== NGDN, Neuroguidin, Homo sapiens [Q8NEJ9] (entries 1 to 285 of 570) ==

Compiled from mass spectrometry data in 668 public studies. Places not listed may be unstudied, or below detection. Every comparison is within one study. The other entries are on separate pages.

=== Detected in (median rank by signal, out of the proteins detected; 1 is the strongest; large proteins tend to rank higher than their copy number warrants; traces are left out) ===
* KYSE-270 cells [no. 1000 of 8300 (1 study)]
* SK-MEL-147 cells [no. 1200 of 8000 (1 study)]
* HEK293T cells (Homo sapiens with Severe acute respiratory syndrome coronavirus 2) [no. 1000 of 5200 (1 study)]
* trophectoderm-like cells [no. 1400 of 8600 (1 study)]
* OV231 cells [no. 1300 of 7200 (1 study)]
* HMC3 cells [no. 1400 of 8100 (2 studies, 610 to 2100)]
* BLM cells [no. 1400 of 7700 (1 study)]
* iPSC-derived macrophages [no. 1600 of 9100 (1 study)]
* SCaBER cells [no. 1200 of 5400 (1 study)]
* RMG-1 cells [no. 900 of 2500 (1 study)]
* Huh7 xenograft tumor (Homo sapiens with Mus musculus) [no. 1200 of 4400 (1 study)]
* SK-N-BE(2) cells [no. 1500 of 6600 (2 studies)]
* SU.86.86 cells [no. 1600 of 7900 (1 study)]
* H460 cells [no. 1300 of 4800 (2 studies, 990 to 1600)]
* Flp-In T-REx 293 cells [no. 1700 of 8300 (1 study)]
* PEO1 cells [no. 1500 of 6300 (1 study)]
* 1321N1 cells [no. 2000 of 11000 (1 study)]
* MDA-MB-435 cells [no. 880 of 2000 (1 study)]
* SK-N-BE(2) cells (Homo sapiens with Human alphaherpesvirus 3) [no. 1500 of 5600 (1 study)]
* CD4+ T cells [no. 1700 of 7700 (2 studies, 800 to 2700)]
* HSC-6 cells [no. 1100 of 3200 (1 study)]
* NCI-H1975 cells [no. 1800 of 7900 (1 study)]
* A431 cells [no. 1800 of 7900 (3 studies, 1400 to 2100)]
* ERα-CALUX cells [no. 1400 of 4700 (1 study)]
* Huh-7 Lunet cells [no. 1100 of 2700 (1 study)]
* iPSC-derived cardiomyocyte differentiation culture [no. 1400 of 4400 (1 study)]
* PSN1 cells [no. 2000 of 8900 (1 study)]
* pancreatic cancer cells [no. 1700 of 6300 (3 studies, 1500 to 3000)]
* T-REx-293 cells [no. 1900 of 7100 (2 studies, 1300 to 2500)]
* soleus muscle [no. 1700 of 5800 (1 study)]
* imBMEP-A cells [no. 1300 of 3500 (1 study)]
* Merkel cell carcinoma xenograft tumor (Homo sapiens with Mus musculus) [no. 2300 of 11000 (1 study)]
* embryonic stem cells [no. 2000 of 7200 (5 studies, 990 to 3900)]
* cultured cancer cells [no. 2100 of 8300 (1 study)]
* OMM2.3 cells [no. 1300 of 3300 (1 study)]
* SUM159PT cells [no. 1800 of 6000 (4 studies, 1300 to 2800)]
* EBC-1 cells [no. 2000 of 7100 (1 study)]
* Huh7 cells (Homo sapiens with MERS coronavirus) [no. 2000 of 6900 (1 study)]
* SCC13 cells [no. 1600 of 4400 (1 study)]
* LS174T cells [no. 1900 of 6000 (1 study)]
* LS180 cells [no. 2600 of 11000 (1 study)]
* ChiPS4 cells [no. 1600 of 3900 (1 study)]
* MIA PaCa-2 cells [no. 2000 of 6100 (9 studies, middle half 1900 to 2200)]
* K562 cells [no. 2100 of 6200 (19 studies, middle half 1600 to 2600)]
* DAOY cells [no. 2200 of 7000 (1 study)]
* induced pluripotent stem cells [no. 2300 of 7700 (14 studies, middle half 1800 to 2600)]
* SCC-25 cells [no. 1500 of 3300 (1 study)]
* RH36 cells [no. 1700 of 4300 (1 study)]
* HepG2 cells [no. 2100 of 6200 (19 studies, middle half 1800 to 2500)]
* KM12 cells [no. 2000 of 5500 (2 studies, 1700 to 2300)]
* KM12L4a cells [no. 2000 of 5600 (1 study)]
* U2OS cells [no. 1900 of 5000 (15 studies, middle half 1600 to 2300)]
* A375 cells [no. 2100 of 6000 (12 studies, middle half 1800 to 2300)]
* MD55A3 cells [no. 2400 of 7700 (1 study)]
* JeKo-1 cells [no. 2000 of 5500 (1 study)]
* NCI-H23 cells [no. 2000 of 5400 (2 studies, 1500 to 2500)]
* gastric cancer cell lines [no. 2300 of 7500 (1 study)]
* HUVEC-CS cells [no. 2100 of 5900 (1 study)]
* BE(2)-C cells [no. 2300 of 7400 (1 study)]
* T cells [no. 1700 of 4000 (3 studies, 1100 to 2900)]
* RKO cells [no. 2100 of 5900 (7 studies, 1500 to 3700)]
* LP-1 cells [no. 2500 of 8100 (1 study)]
* HCT116 cells [no. 2100 of 5900 (26 studies, middle half 2000 to 2600)]
* tumor pericytes [no. 2100 of 5600 (1 study)]
* HEK293 cells [no. 2300 of 6700 (38 studies, middle half 1700 to 2900)]
* A549 cells (Homo sapiens with Human adenovirus C serotype 5) [no. 2100 of 5600 (1 study)]
* neuroblastoma cells [no. 1500 of 2700 (2 studies, 610 to 2300)]
* SNU-423 cells [no. 2300 of 6600 (1 study)]
* HL-60 cells [no. 2100 of 5500 (4 studies, 1200 to 3000)]
* Jurkat cells [no. 2500 of 7500 (9 studies, middle half 2000 to 2800)]
* CHME3 cells [no. 1800 of 3800 (1 study)]
* Hep3B2.1-7 cells [no. 2300 of 6600 (1 study)]
* LS1034 cells [no. 2600 of 7900 (1 study)]
* CD8+ CAR-T cells [no. 2300 of 6400 (1 study)]
* naive pluripotent stem cells [no. 1900 of 4300 (1 study)]
* A549 cells (Homo sapiens with Influenza A virus) [no. 2500 of 7100 (4 studies, 2200 to 3000)]
* SKOV3-IP1 cells [no. 2300 of 6300 (1 study)]
* TEX cells [no. 2400 of 6800 (1 study)]
* iPSC-derived endothelial cells [no. 2400 of 6700 (1 study)]
* SW480 cells [no. 2500 of 6900 (7 studies, 1800 to 4000)]
* HaCaT cells [no. 2500 of 7100 (4 studies, 1400 to 3900)]
* SK-MEL-28 cells [no. 2500 of 7000 (2 studies, 1900 to 3100)]
* UM-UC-3 cells [no. 2200 of 5200 (1 study)]
* iPS cells [no. 1900 of 3800 (4 studies, 1700 to 3800)]
* OV81.2 cells [no. 2600 of 7200 (1 study)]
* cancer cell lines [no. 2500 of 6900 (2 studies, 1700 to 3300)]
* prostate cancer cells [no. 2800 of 8400 (2 studies, 2200 to 3300)]
* HaCaT cells (Homo sapiens with Human alphaherpesvirus 1) [no. 2300 of 5800 (1 study)]
* VL-17A cells [no. 2400 of 6100 (1 study)]
* Calu-3 cells [no. 2600 of 7400 (2 studies, 2300 to 2900)]
* acute myeloid leukemia cells [no. 2000 of 4300 (1 study)]
* QBI-293 cells [no. 2600 of 7000 (1 study)]
* 451Lu cells [no. 1900 of 4000 (1 study)]
* TT cells [no. 2800 of 8100 (1 study)]
* Huh7 cells [no. 2600 of 7400 (9 studies, middle half 2500 to 2900)]
* VCaP cells [no. 2600 of 7100 (1 study)]
* intrahepatic cholangiocarcinoma cell lines [no. 1600 of 2700 (1 study)]
* ME-1 cells [no. 2400 of 5800 (1 study)]
* N/TERT-1 keratinocytes [no. 2600 of 6900 (1 study)]
* cerebral organoids [no. 2700 of 7500 (3 studies, 2200 to 4000)]
* NCI-H929 cells [no. 2900 of 8500 (1 study)]
* SK-OV-3 cells [no. 1900 of 3900 (2 studies, 1600 to 2300)]
* LM3 cells [no. 2300 of 5300 (1 study)]
* HEK293T cells [no. 2400 of 5700 (30 studies, middle half 2000 to 2900)]
* LN-18 cells [no. 1500 of 2300 (1 study)]
* hematopoietic stem cells [no. 1900 of 3500 (1 study)]
* SK-N-BE(2)-C cells [no. 2200 of 4700 (1 study)]
* activated CD4+ T cells [no. 1900 of 3400 (1 study)]
* KG-1 cells [no. 2500 of 6000 (1 study)]
* giant cell tumor of bone cells [no. 2700 of 7000 (1 study)]
* A549 cells (Homo sapiens with Influenza B virus) [no. 2300 of 5300 (1 study)]
* NCI-H2030 cells [no. 2400 of 5600 (2 studies, 2200 to 2600)]
* lymphoma cell lines [no. 3100 of 9100 (1 study)]
* osteosarcoma cells [no. 2700 of 7100 (1 study)]
* LPS141 cells [no. 2600 of 6600 (1 study)]
* HEL92.1.7 cells [no. 2500 of 5800 (1 study)]
* stem cell-derived islets [no. 2200 of 4700 (1 study)]
* T-ALL cells [no. 2800 of 7500 (1 study)]
* DLD-1 cells [no. 2400 of 5600 (6 studies, 1800 to 4300)]
* EA.hy926 cells [no. 2900 of 7900 (2 studies, 2500 to 3200)]
* HMy2.C1R cells [no. 2900 of 7700 (1 study)]
* induced regulatory T cells [no. 1900 of 3500 (1 study)]
* iPSC-derived cardiac cells [no. 2700 of 6800 (1 study)]
* prostate tumor orthograft (Homo sapiens with Mus musculus) [no. 1800 of 3000 (1 study)]
* PLB-985 cells [no. 2500 of 5900 (1 study)]
* Expi293F cells [no. 1900 of 3400 (1 study)]
* 22Rv1 cells [no. 2600 of 6000 (5 studies, 2100 to 4700)]
* KMS-34 cells [no. 2300 of 4700 (1 study)]
* 293T cells [no. 2900 of 7600 (1 study)]
* GAMG cells [no. 2800 of 7000 (2 studies, 2500 to 3000)]
* keratinocytes [no. 2300 of 4600 (2 studies, 1600 to 2900)]
* H1299 cells [no. 2600 of 5900 (2 studies, 2100 to 3000)]
* OVCAR-3 cells [no. 3100 of 8700 (2 studies, 2100 to 4200)]
* SK-HEP-1 cells [no. 2000 of 3600 (1 study)]
* RD cells [no. 3000 of 7700 (2 studies, 2000 to 4000)]
* 293T cells (Homo sapiens with Severe acute respiratory syndrome coronavirus 2) [no. 3000 of 7600 (1 study)]
* A375R cells [no. 2600 of 5600 (1 study)]
* HAP1 cells [no. 2900 of 7100 (11 studies, middle half 2300 to 3200)]
* Flp-In 293 cells [no. 3000 of 7700 (1 study)]
* MDA-MB-231 cells [no. 2600 of 5600 (20 studies, middle half 2200 to 3500)]
* HEL cells [no. 2500 of 5500 (1 study)]
* Huh7 cells (Homo sapiens with Severe acute respiratory syndrome coronavirus 2) [no. 3000 of 7600 (1 study)]
* NALM-6 cells [no. 3100 of 8100 (1 study)]
* JJN-3 cells [no. 3200 of 8400 (1 study)]
* HBLAK cells [no. 1700 of 2400 (1 study)]
* SW1710 cells [no. 1700 of 2500 (1 study)]
* WPMY-1 cells [no. 1900 of 3100 (1 study)]
* Calu-3 cells (Homo sapiens with Severe acute respiratory syndrome coronavirus 2) [no. 3000 of 7400 (3 studies, 2700 to 3300)]
* A549 cells [no. 2800 of 6300 (24 studies, middle half 2000 to 3100)]
* Kasumi-1 cells [no. 2500 of 5200 (2 studies, 2400 to 2600)]
* THP-1 cells [no. 2700 of 6000 (11 studies, middle half 2400 to 2800)]
* HEK293 Flp-In cells [no. 3200 of 8400 (1 study)]
* MV4-11 cells [no. 2900 of 6700 (5 studies, 1600 to 4200)]
* MCF-7 cells [no. 3000 of 7200 (13 studies, middle half 2700 to 3200)]
* MFM223 and MDA-MB-231 cells [no. 2900 of 6900 (1 study)]
* SW1463 cells [no. 3200 of 8600 (1 study)]
* NCI-H1650 cells [no. 2000 of 3300 (1 study)]
* A2780 cells [no. 3100 of 7600 (2 studies, 3000 to 3100)]
* 2102Ep cells [no. 2000 of 3200 (1 study)]
* KM12SM cells [no. 2900 of 6700 (1 study)]
* urothelial tumoroids [no. 2200 of 3800 (1 study)]
* A549-ACE2 cells (Homo sapiens with Severe acute respiratory syndrome-related coronavirus) [no. 2700 of 5700 (1 study)]
* Ramos cells [no. 2600 of 5500 (4 studies, 2400 to 4400)]
* SH-SY5Y cells [no. 3100 of 7500 (11 studies, middle half 2600 to 3500)]
* MEG-01 cells [no. 3000 of 7300 (2 studies, 3000 to 3100)]
* 143B cells [no. 2400 of 4500 (1 study)]
* NCH82 cells [no. 1800 of 2600 (1 study)]
* A549-ACE2 cells (Homo sapiens with Severe acute respiratory syndrome coronavirus 2) [no. 2700 of 5700 (3 studies, 1900 to 3100)]
* SK-MEL-2 cells [no. 2900 of 6600 (1 study)]
* SaOS-2 cells [no. 3000 of 7000 (1 study)]
* MelJuSo cells [no. 2500 of 5000 (2 studies, 1700 to 3400)]
* Caco-2 cells [no. 2700 of 5700 (4 studies, 1700 to 4400)]
* bone marrow plasma cells [no. 2800 of 5900 (1 study)]
* HFF-1 cells (Homo sapiens with Human betaherpesvirus 5) [no. 2600 of 5100 (1 study)]
* SD-1 cells [no. 2700 of 5700 (1 study)]
* HT-1080 cells [no. 2600 of 5000 (5 studies, 1400 to 3100)]
* fibroblasts [no. 3000 of 7000 (4 studies, 1800 to 4300)]
* OPM-2 cells [no. 3300 of 8100 (1 study)]
* U-87 MG cells [no. 3200 of 7900 (2 studies, 2900 to 3600)]
* PC-3 cells [no. 3100 of 7200 (6 studies, 2100 to 4800)]
* HPNE cells [no. 2600 of 4900 (1 study)]
* RC-K8 cells [no. 3200 of 7800 (1 study)]
* HPAF-II cells [no. 2600 of 4900 (1 study)]
* BeWo b30 cells [no. 2300 of 4000 (1 study)]
* mobilized peripheral blood CD34+ cells [no. 3400 of 8300 (1 study)]
* CD34+ bone marrow cells [no. 2400 of 4100 (1 study)]
* RPMI-8226 cells [no. 2900 of 6200 (2 studies, 2300 to 3500)]
* U937 cells [no. 2800 of 5800 (5 studies, 2400 to 4900)]
* A549-ACE2 cells [no. 2800 of 5700 (3 studies, 1900 to 3100)]
* SET-2 cells [no. 2900 of 5900 (1 study)]
* A549 cells (Homo sapiens with Severe acute respiratory syndrome coronavirus 2) [no. 2500 of 4500 (3 studies, 2000 to 3500)]
* MOLM-13 cells [no. 2900 of 5800 (3 studies, 1600 to 4200)]
* iPSC-derived neurons [no. 3100 of 6900 (3 studies, 3100 to 3500)]
* Huh7 cells (Homo sapiens with SARS coronavirus) [no. 3000 of 6500 (1 study)]
* OCI-AML2 cells [no. 2700 of 5200 (2 studies, 2300 to 3200)]
* AML blasts [no. 2700 of 5000 (1 study)]
* embryoid bodies [no. 3200 of 7200 (1 study)]
* C3A cells [no. 2200 of 3400 (1 study)]
* NB4 cells [no. 2700 of 4900 (2 studies, 2400 to 2900)]
* EOL-1 cells [no. 2900 of 5900 (1 study)]
* peripheral blood AML blasts [no. 2800 of 5500 (1 study)]
* HepAD38 cells [no. 2500 of 4400 (1 study)]
* Caco-2 cells (Homo sapiens with Severe acute respiratory syndrome coronavirus 2) [no. 2700 of 5100 (4 studies, 2200 to 3200)]
* PL-21 cells [no. 2900 of 5700 (1 study)]
* neural progenitor cells [no. 3300 of 7300 (3 studies, 2800 to 3900)]
* SIG-M5 cells [no. 2900 of 5800 (1 study)]
* KG-1a cells [no. 3000 of 6000 (1 study)]
* peripheral blood leukemia cells [no. 2900 of 5600 (3 studies, 2900 to 3200)]
* MM6 cells [no. 3000 of 5900 (1 study)]
* MM.1S cells [no. 3000 of 5900 (5 studies, 2200 to 3700)]
* THP-1 cells (Homo sapiens with Semliki Forest virus) [no. 2700 of 4900 (1 study)]
* coronary artery endothelial cells [no. 2700 of 4800 (2 studies, 2100 to 3300)]
* leukemic stem/progenitor cells [no. 3500 of 7800 (1 study)]
* JHOC-5 cells [no. 3300 of 6900 (2 studies, 3000 to 3500)]
* hESC-derived organoids [no. 3400 of 7200 (1 study)]
* pericytes (Homo sapiens with Severe acute respiratory syndrome coronavirus 2) [no. 3200 of 6500 (1 study)]
* AMO-1 cells [no. 2900 of 5300 (1 study)]
* proximal tubular epithelial cells [no. 3200 of 6400 (1 study)]
* colon cancer cells [no. 3100 of 6100 (1 study)]
* Capan-2 cells [no. 2800 of 4900 (1 study)]
* SKM-1 cells [no. 3100 of 6000 (1 study)]
* bone marrow mesenchymal stem cells [no. 3400 of 7100 (1 study)]
* OECM-1 cells [no. 3300 of 6700 (1 study)]
* GP2d cells [no. 3200 of 6200 (1 study)]
* dermal microvascular endothelial cells [no. 3300 of 6700 (2 studies, 2800 to 3800)]
* THP-1 macrophages [no. 3000 of 5500 (4 studies, 2600 to 4300)]
* fibroblasts (Homo sapiens with Human betaherpesvirus 5) [no. 3400 of 6900 (1 study)]
* head and neck squamous cell carcinoma tumor [no. 3900 of 9200 (1 study)]
* MDA-MB-468 cells [no. 3300 of 6700 (3 studies, 3300 to 3800)]
* A431/CCKBR cells [no. 2400 of 3500 (1 study)]
* D283 Med cells [no. 4000 of 9600 (1 study)]
* mesangial cells [no. 3400 of 6800 (1 study)]
* kidney tubular epithelial cells [no. 3900 of 9200 (1 study)]
* N/TERT keratinocytes [no. 2800 of 4700 (1 study)]
* AML cells [no. 3200 of 6000 (3 studies, 3100 to 3900)]
* RS4;11 cells [no. 3100 of 5800 (1 study)]
* iPSC-derived myoblasts [no. 3100 of 5700 (1 study)]
* CD4+ CAR-T cells [no. 3000 of 5100 (1 study)]
* T24 cells [no. 3300 of 6400 (2 studies, 2000 to 4600)]
* T2 cells [no. 2800 of 4700 (1 study)]
* AsPC-1 cells [no. 3400 of 6700 (1 study)]
* HBEC3-KT cells [no. 2800 of 4600 (1 study)]
* U1 cells (Homo sapiens with Human immunodeficiency virus 1) [no. 3300 of 6400 (1 study)]
* SNU-387 cells [no. 3300 of 6300 (2 studies, 3100 to 3500)]
* COR-L24 cells [no. 3800 of 8500 (1 study)]
* neural stem cells [no. 3800 of 8400 (2 studies, 3200 to 4400)]
* KM12C cells [no. 3400 of 6800 (1 study)]
* coronary artery smooth muscle cells [no. 2700 of 4000 (1 study)]
* naive T cells [no. 3100 of 5400 (1 study)]
* pericytes (Homo sapiens with Human immunodeficiency virus 1 with Severe acute respiratory syndrome coronavirus 2) [no. 3400 of 6500 (1 study)]
* CuFi-5 cells [no. 2500 of 3700 (1 study)]
* H4 cells [no. 3000 of 5100 (1 study)]
* ML-2 cells [no. 3200 of 5800 (1 study)]
* liver [no. 3100 of 5400 (3 studies, 2600 to 5000)]
* HSMM-C3 cells [no. 2700 of 4100 (1 study)]
* colorectal cancer organoids [no. 3400 of 6300 (2 studies, 3000 to 3700)]
* TIG-3 cells [no. 3500 of 6700 (1 study)]
* Ewing sarcoma cells [no. 3600 of 7300 (1 study)]
* DU145 cells [no. 3300 of 6200 (2 studies, 3200 to 3500)]
* induced neurons [no. 3700 of 7600 (3 studies, 3500 to 6700)]
* UT-7 cells [no. 3300 of 5900 (1 study)]
* telencephalic organoids [no. 3300 of 5900 (1 study)]
* MCF10A cells [no. 3400 of 6300 (7 studies, 1300 to 4000)]
* PANC-1 cells [no. 3600 of 7200 (4 studies, 3200 to 3800)]
* SW1990 cells [no. 3600 of 7000 (1 study)]
* SK-N-SH cells (Homo sapiens with Severe acute respiratory syndrome coronavirus 2) [no. 2900 of 4600 (1 study)]
* WM239A cells [no. 3700 of 7200 (1 study)]
* stem cell-derived cerebral organoids [no. 3200 of 5600 (1 study)]
* OCI-AML5 cells [no. 3300 of 5900 (1 study)]
* Hs 578T cells [no. 3300 of 5600 (2 studies, 3000 to 3500)]
* RCC4 cells [no. 3500 of 6300 (1 study)]
* oral squamous cell carcinoma [no. 2900 of 4600 (1 study)]
* astrocytes (Homo sapiens with Human immunodeficiency virus 1 with Severe acute respiratory syndrome coronavirus 2) [no. 3300 of 5600 (1 study)]
* Mono-Mac-6 cells [no. 3400 of 6000 (1 study)]
* H9 embryonic stem cells [no. 2900 of 4600 (1 study)]
* RPTEC/TERT1 cells [no. 2800 of 4000 (1 study)]
* DKFZ-BT40 cells [no. 3300 of 5600 (1 study)]
* bronchial epithelial cells (Homo sapiens with Severe acute respiratory syndrome coronavirus 2) [no. 3200 of 5400 (1 study)]
* astrocytes (Homo sapiens with Severe acute respiratory syndrome coronavirus 2) [no. 3300 of 5600 (1 study)]
* SEM cells [no. 4000 of 8100 (1 study)]
* skin fibroblasts [no. 2800 of 4100 (3 studies, 2300 to 4300)]
* intestinal epithelial cell monolayers [no. 3300 of 5500 (1 study)]
* urothelial cells (Homo sapiens with BK polyomavirus) [no. 3900 of 7500 (1 study)]
* SW620 cells [no. 3600 of 6700 (4 studies, 1200 to 3900)]
* pluripotent stem cells [no. 3400 of 5600 (1 study)]